**Caenorhabditis elegans rml-3, dTDP-4-dehydrorhamnose 3,5-epimerase**

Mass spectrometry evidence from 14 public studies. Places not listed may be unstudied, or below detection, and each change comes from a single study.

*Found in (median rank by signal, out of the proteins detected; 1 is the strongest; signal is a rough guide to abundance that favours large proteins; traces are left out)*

L4 larva | #620 of 1700 (1 study)
embryo | #680 of 1900 (1 study)
whole body | #660 of 1200 (3 studies, 410 to 1300)
whole organism | #1400 of 5200 (2 studies, 1400 to 1500)
whole animal | #1600 of 5000 (3 studies, 980 to 1700)
adult worm | #1400 of 2100 (1 study)

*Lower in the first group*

single whole adult Caenorhabditis elegans worms; adult day 10 vs adult day 1: quantified only in Day 1 (n=10)
single whole adult Caenorhabditis elegans worms; adult day 5 vs adult day 1: quantified only in Day 1 (n=11)
embryo extracts of C. elegans expressing GFP-tagged SNA-2 and auxin-degron-tagged SNA-3; 5-Ph-IAA-AM (SNA-3 degron depletion) vs DMSO: 2.1x (n=2)
insoluble protein aggregates from Caenorhabditis elegans; day 6 vs day 0, wild type: 1.8x (n=3)
whole 4-day-old adult Caenorhabditis elegans EG1285 unc-47p::GFP GABAergic reporter worms; 200 µg/mL silica nanoparticles vs water mock control: 1.6x (n=6)

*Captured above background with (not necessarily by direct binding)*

streptavidin pull-downs from whole-worm lysates of Caenorhabditis elegans; SUTU-7::TurboID pull-down vs rab-3 promoter TurboID control pull-down: 2.8x (n=3)